Mus musculus Adipocyte plasma membrane-associated protein (Apmap) [Q9D7N9] (entries 1 to 208 of 417)

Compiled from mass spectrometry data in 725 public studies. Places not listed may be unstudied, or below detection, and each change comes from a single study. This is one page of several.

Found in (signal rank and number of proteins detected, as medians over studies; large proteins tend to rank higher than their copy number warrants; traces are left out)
• gonadal white adipose tissue  #64 of 1000 (1 study)
• gonadal adipose tissue  #180 of 6400 (1 study)
• intestinal smooth muscle  #77 of 960 (1 study)
• gonadal white adipocytes  #250 of 7600 (1 study)
• adipose tissue  #270 of 6500 (1 study)
• blood myeloid cells  #280 of 6000 (1 study)
• subcutaneous white adipose tissue  #330 of 6100 (3 studies, 250 to 650)
• forebrain excitatory neurons  #340 of 4700 (1 study)
• brown adipose tissue  #350 of 4300 (11 studies, middle half 260 to 440)
• visceral adipose tissue  #420 of 6300 (2 studies, 220 to 620)
• epididymal white adipose tissue  #370 of 4800 (5 studies, 240 to 470)
• subcutaneous adipose tissue  #450 of 6200 (2 studies, 200 to 700)
• superior mesenteric artery  #310 of 2400 (1 study)
• glomeruli  #630 of 9700 (1 study)
• back skin dermis  #300 of 1900 (1 study)
• intestinal crypt (Paneth cell-enriched)  #220 of 1000 (1 study)
• GT1-7 cells  #480 of 3700 (1 study)
• Hoxb8-derived neutrophils  #500 of 3900 (1 study)
• podocytes  #600 of 5500 (2 studies, 380 to 830)
• glomerular endothelial cells  #520 of 4000 (1 study)
• activated B cells  #730 of 7800 (2 studies, 120 to 1300)
• ear dermis  #370 of 2000 (1 study)
• gastric epithelial cells  #590 of 4400 (1 study)
• mesangial cells  #520 of 3500 (1 study)
• forebrain  #780 of 7600 (1 study)
• lung neutrophils  #570 of 4000 (2 studies, 500 to 630)
• peritoneal mast cells  #620 of 4700 (1 study)
• inhibitory forebrain neurons  #560 of 3800 (1 study)
• alveolar type 2 cells  #570 of 3700 (1 study)
• kidney glomerulus  #900 of 8800 (1 study)
• cortical astrocytes  #790 of 6500 (1 study)
• nucleus pulposus  #650 of 4300 (1 study)
• NSC-34 cells  #800 of 6300 (1 study)
• hepatoma cells  #950 of 8600 (1 study)
• synovial fluid cells  #600 of 3100 (1 study)
• hematopoietic progenitor cells  #890 of 6600 (1 study)
• pancreas  #950 of 7400 (2 studies, 760 to 1100)
• cortical cultures  #730 of 4200 (1 study)
• dorsal root ganglion  #990 of 7900 (3 studies, 690 to 1500)
• pancreatic islets  #850 of 5700 (6 studies, 520 to 1300)
• cortical cultures (Mus musculus with Human alphaherpesvirus 1)  #720 of 4100 (1 study)
• Purkinje cells  #580 of 2600 (1 study)
• intestinal crypts  #690 of 3800 (2 studies, 390 to 1000)
• liver endothelial cells  #720 of 4100 (1 study)
• kidney (Mus musculus with Mouse kidney parvovirus)  #530 of 2100 (1 study)
• lacrimal gland  #440 of 1500 (1 study)
• brain endothelial cells  #700 of 3700 (6 studies, 230 to 870)
• lineage-negative bone marrow cells  #730 of 4000 (1 study)
• tendon  #700 of 3600 (1 study)
• liver-recruited macrophages  #810 of 4600 (1 study)
• bone marrow neutrophils  #770 of 4000 (3 studies, 520 to 860)
• thoracic aorta  #1100 of 7900 (1 study)
• lung endothelial cells  #370 of 900 (1 study)
• lung  #970 of 5700 (19 studies, middle half 680 to 1700)
• kidney tubules  #1000 of 6100 (2 studies, 760 to 1300)
• colon epithelial cells  #1000 of 5800 (4 studies, 640 to 1900)
• colon epithelium (Mus musculus with Citrobacter rodentium)  #1100 of 6300 (1 study)
• type II pneumocytes  #540 of 1600 (1 study)
• aorta  #860 of 4000 (4 studies, 660 to 1100)
• lung fibroblasts  #1200 of 7100 (1 study)
• mixed forebrain culture  #800 of 3300 (1 study)
• skeletal muscle fibers  #590 of 1800 (1 study)
• splenic red pulp macrophages  #1100 of 6400 (1 study)
• spinal cord macrophages  #1300 of 8400 (1 study)
• natural killer cells  #970 of 4600 (2 studies, 820 to 1100)
• intestinal epithelial cells  #1200 of 7300 (1 study)
• cardiomyocytes  #920 of 3900 (2 studies, 860 to 990)
• rectus femoris muscle  #780 of 2700 (1 study)
• left atrium  #1100 of 5300 (2 studies, 990 to 1200)
• heart endothelial cells  #440 of 820 (1 study)
• heart left ventricle  #1000 of 4600 (4 studies, 580 to 1200)
• N9 microglia  #1200 of 6300 (1 study)
• kidney  #1100 of 5100 (27 studies, middle half 740 to 1200)
• IMG microglial cells  #1400 of 7700 (2 studies, 390 to 2300)
• right atrium  #1100 of 5500 (2 studies, 1000 to 1300)
• submandibular gland  #970 of 3900 (1 study)
• sperm  #1000 of 4200 (3 studies, 650 to 1600)
• marginal zone B cells  #1100 of 4900 (1 study)
• splenic marginal zone B cells  #1100 of 4900 (1 study)
• preosteoclasts  #1200 of 5600 (1 study)
• hippocampal neurons  #1400 of 7300 (2 studies, 990 to 1700)
• astrocytes  #1300 of 6800 (2 studies, 360 to 2300)
• middle cerebral artery  #530 of 1100 (1 study)
• right ventricle  #1100 of 4900 (3 studies, 1000 to 1900)
• neuroblastoma tumor  #1500 of 8200 (2 studies, 1200 to 1700)
• spinal cord stem cell cultures  #1100 of 4900 (1 study)
• J774A.1 cells  #1300 of 5900 (1 study)
• Hoxb8-FL cells  #850 of 2600 (1 study)
• diaphragm  #1300 of 6100 (1 study)
• jejunum  #1200 of 5400 (3 studies, 590 to 1800)
• hepatocytes  #1200 of 4900 (4 studies, 800 to 1400)
• dorsal root ganglion macrophages  #730 of 1900 (1 study)
• MH22a cells  #1400 of 6300 (1 study)
• cultured microglia  #1400 of 7000 (1 study)
• prefrontal cortex  #1300 of 5600 (4 studies, 1000 to 2000)
• paw skin  #1400 of 6900 (2 studies, 1300 to 1600)
• Neuro-2a cells  #1300 of 5200 (4 studies, 1000 to 1400)
• dentate gyrus  #1200 of 4700 (1 study)
• left ventricle  #1200 of 4800 (5 studies, 980 to 1900)
• microglia  #1300 of 5600 (10 studies, middle half 1100 to 1400)
• circle of Willis  #1100 of 4000 (1 study)
• intestinal villus  #560 of 1000 (1 study)
• olfactory bulb  #1100 of 3600 (3 studies, 1000 to 1600)
• naive CD4+ T cells  #1000 of 3500 (4 studies, 630 to 1400)
• thalamus  #1700 of 8800 (1 study)
• extensor digitorum longus muscle  #1000 of 3400 (2 studies, 930 to 1100)
• pulmonary artery smooth muscle cells  #840 of 2200 (1 study)
• peritoneal macrophages  #1500 of 6800 (1 study)
• muscle-tendon junction  #1000 of 3400 (1 study)
• leukemia stem cells  #1400 of 6100 (2 studies)
• brainstem  #1300 of 5000 (2 studies)
• liver  #1300 of 4800 (88 studies, middle half 1100 to 1600)
• thymus  #1600 of 7800 (3 studies, 990 to 1700)
• spleen  #1500 of 6600 (11 studies, middle half 1300 to 1900)
• EpH4 cells  #780 of 1800 (1 study)
• spleen B cells  #1400 of 5900 (2 studies, 1300 to 1500)
• bone marrow monocytes  #1200 of 4100 (1 study)
• activated CD4+ T cells  #1300 of 4600 (2 studies, 1200 to 1300)
• cardiac outflow tract  #1500 of 6200 (1 study)
• bone marrow  #1200 of 4400 (4 studies, 900 to 1700)
• immortalized macrophages  #1100 of 3400 (2 studies, 920 to 1300)
• B cells  #1500 of 6000 (3 studies, 1300 to 2200)
• neural retina  #1500 of 6200 (2 studies, 1200 to 1800)
• spermatocytes  #1600 of 7000 (1 study)
• small intestine epithelium  #1300 of 4200 (2 studies, 1200 to 1300)
• Hoxb8 progenitor cells  #1300 of 4800 (1 study)
• B16-F10 cells  #1700 of 7400 (1 study)
• heart infarct border zone  #1100 of 2900 (1 study)
• skeletal muscle endothelial cells  #560 of 810 (1 study)
• glomerulus  #1300 of 4200 (5 studies, 450 to 1600)
• sublingual gland  #1200 of 3900 (1 study)
• small cell lung cancer cells  #1500 of 5700 (1 study)
• back skin  #1200 of 3600 (1 study)
• blood basophils  #1200 of 3700 (1 study)
• kidney cortex  #810 of 1700 (1 study)
• late 2-cell embryo  #1400 of 5200 (2 studies, 1300 to 1600)
• tenocytes  #1600 of 6200 (1 study)
• muscle  #1200 of 3500 (2 studies, 1000 to 1400)
• prostate  #1100 of 3100 (2 studies)
• peritoneal exudate cells  #1400 of 4700 (1 study)
• colon  #1200 of 3700 (10 studies, middle half 1100 to 1400)
• cortico-hippocampal neurons  #1300 of 3800 (1 study)
• T cells  #1500 of 5100 (4 studies, 1100 to 2800)
• large intestine  #1800 of 7300 (1 study)
• skeletal muscle  #1200 of 3300 (15 studies, middle half 1100 to 1300)
• neural stem cells  #1700 of 6500 (2 studies, 1200 to 2100)
• tibialis anterior muscle  #930 of 2000 (3 studies, 770 to 1100)
• cortical thymic epithelial cells  #1100 of 2900 (1 study)
• naive CD8+ T cells  #1400 of 4700 (2 studies, 910 to 2000)
• γδT17 cells  #1600 of 6100 (1 study)
• cultured hippocampal neurons  #1400 of 4400 (1 study)
• immortalized bone marrow-derived macrophages  #1600 of 5700 (2 studies, 1300 to 1900)
• AML cells  #1600 of 5600 (1 study)
• BMA3.1A7 cells  #1600 of 5500 (1 study)
• granulosa cells  #1200 of 3200 (1 study)
• bone marrow-derived macrophages  #1500 of 5100 (11 studies, middle half 1300 to 2000)
• aortic root  #1000 of 2400 (1 study)
• heart  #1400 of 4100 (27 studies, middle half 1200 to 1700)
• macrophages  #1600 of 5500 (2 studies, 1200 to 1900)
• NCU10K cells  #1300 of 3600 (1 study)
• frontal cortex  #1600 of 5400 (2 studies, 1400 to 1700)
• soleus muscle  #1500 of 4800 (5 studies, 970 to 1900)
• stomach  #1900 of 7700 (3 studies, 1300 to 2100)
• calvaria  #1500 of 4600 (1 study)
• CD4+ T cells  #1700 of 6100 (9 studies, middle half 1200 to 2400)
• ovary  #1800 of 6900 (2 studies, 1400 to 2200)
• lymph node fibroblastic reticular cells  #1100 of 2800 (1 study)
• skin  #1100 of 2700 (3 studies, 880 to 1800)
• brain  #1600 of 5400 (39 studies, middle half 1400 to 1700)
• CD8+ T cells  #1800 of 6600 (13 studies, middle half 1200 to 2100)
• retina  #1500 of 4500 (9 studies, middle half 1300 to 1500)
• quadriceps muscle  #1200 of 3100 (3 studies, 950 to 1500)
• nucleus accumbens  #1300 of 3600 (2 studies, 990 to 1700)
• ventral tegmental area  #1300 of 3200 (1 study)
• lung tumor  #1600 of 5000 (2 studies, 1400 to 1700)
• Hoxb8-derived macrophages  #1600 of 5100 (2 studies, 1300 to 1900)
• primary neurons  #2100 of 9200 (1 study)
• cecum  #1400 of 4200 (1 study)
• B16 cells  #1700 of 5600 (1 study)
• hypothalamus  #1600 of 5000 (8 studies, middle half 1100 to 1700)
• late 1-cell embryo  #1600 of 5200 (2 studies)
• embryo head  #1900 of 7400 (1 study)
• striatum  #1600 of 5100 (9 studies, middle half 1400 to 2000)
• skin fibroblasts  #1700 of 5400 (1 study)
• ileum  #1800 of 6100 (1 study)
• cortical neurons  #1600 of 5200 (8 studies, middle half 1500 to 1900)
• mini-oocytes  #1800 of 6000 (1 study)
• fetal liver HSPCs  #1400 of 3800 (1 study)
• hippocampus  #1500 of 4300 (41 studies, middle half 1300 to 1700)
• proximal colon  #1800 of 5900 (1 study)
• lymph node T cells  #2000 of 7000 (1 study)
• pelvis  #1800 of 6100 (1 study)
• corpus callosum  #1700 of 5100 (2 studies, 1600 to 1700)
• blood progenitor cells  #2100 of 8300 (1 study)
• forearm bone  #1900 of 6400 (1 study)
• distal colon  #1800 of 6000 (1 study)
• sciatic nerve  #1900 of 6400 (5 studies, 1300 to 2300)
• C2C12 cells  #1900 of 6100 (2 studies, 1400 to 2300)
• muscle stem cells  #1800 of 5900 (2 studies, 700 to 2900)
• cerebellum  #1400 of 3600 (11 studies, middle half 1200 to 1700)
• cerebral cortex  #1700 of 5000 (13 studies, middle half 1400 to 1900)
• LM3 cells  #1800 of 5800 (1 study)
• MIN6 cells  #1800 of 5600 (2 studies, 1000 to 2600)
• gastrocnemius muscle  #1300 of 3100 (6 studies, 1100 to 1600)
• KP-1 cells  #1500 of 3600 (1 study)
• liver sinusoidal endothelial cells  #2000 of 6500 (1 study)
• alveolar macrophages  #1500 of 4000 (1 study)
• fibroblasts  #1900 of 6400 (2 studies, 1200 to 2700)